## CL 16:1_18:1_18:2_20:4

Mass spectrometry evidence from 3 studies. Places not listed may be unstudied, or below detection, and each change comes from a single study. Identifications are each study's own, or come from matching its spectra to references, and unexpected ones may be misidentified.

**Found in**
  Abram cells (Canis lupus familiaris) [1 study]
  Angus cells (Canis lupus familiaris) [1 study]
  Bliley cells (Canis lupus familiaris) [1 study]
  C2 cells (Canis lupus familiaris) [1 study]
  CML10C2 cells (Canis lupus familiaris) [1 study]
  CML6M cells (Canis lupus familiaris) [1 study]
  CMT12 cells (Canis lupus familiaris) [1 study]
  CMT27 cells (Canis lupus familiaris) [1 study]
  CTAC cells (Canis lupus familiaris) [1 study]
  D17 cells (Canis lupus familiaris) [1 study]
  DH82 cells (Canis lupus familiaris) [1 study]
  Den-HSA cells (Canis lupus familiaris) [1 study]
  Gracie cells (Canis lupus familiaris) [1 study]
  HMPOS cells (Canis lupus familiaris) [1 study]
  Jones cells (Canis lupus familiaris) [1 study]
  Moresco cells (Canis lupus familiaris) [1 study]
  Nike cells (Canis lupus familiaris) [1 study]
  OS24 cells (Canis lupus familiaris) [1 study]
  OSA8 cells (Canis lupus familiaris) [1 study]
  PARKS cells (Canis lupus familiaris) [1 study]
  STSA-1 cells (Canis lupus familiaris) [1 study]
  Tyler1 cells (Canis lupus familiaris) [1 study]
  Tyler2 cells (Canis lupus familiaris) [1 study]
  Yamane cells (Canis lupus familiaris) [1 study]
  A549 cells (Homo sapiens) [1 study]
  A549 cells (Homo sapiens with Rickettsia parkeri) [1 study]
  optic tectum (Xenopus laevis) [1 study]